# BT_2389 – Putative transport protein in Bacteroides thetaiotaomicron

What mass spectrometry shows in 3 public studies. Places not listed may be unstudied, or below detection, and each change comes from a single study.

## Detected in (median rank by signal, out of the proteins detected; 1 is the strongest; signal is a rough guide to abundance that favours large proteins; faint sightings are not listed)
* cultured cells	rank 700 of 2000 (2 studies, 350 to 1100)

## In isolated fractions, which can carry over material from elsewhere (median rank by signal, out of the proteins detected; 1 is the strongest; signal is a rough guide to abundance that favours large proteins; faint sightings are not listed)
* cultured cells, membranes	rank 270 of 3200 (1 study)

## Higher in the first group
* Bacteroides thetaiotaomicron VPI-5482 cultures in minimal medium | egg-white protein vs glucose as sole carbon source | 4× (n=3)
* Bacteroides thetaiotaomicron VPI-5482 cultures in minimal medium | mucin vs glucose as sole carbon source | 4.4× (n=3)
* Bacteroides thetaiotaomicron VPI-5482 cultures in minimal medium | soy protein vs glucose as sole carbon source | 4.4× (n=3)
* whole cells of Bacteroides thetaiotaomicron VPI-5482 | BT1221 (G6PDH) deletion vs wild type | 1.7× (n=6)
* whole cells of Bacteroides thetaiotaomicron VPI-5482 | rokA (glucokinase) deletion vs wild type | 1.6× (n=5)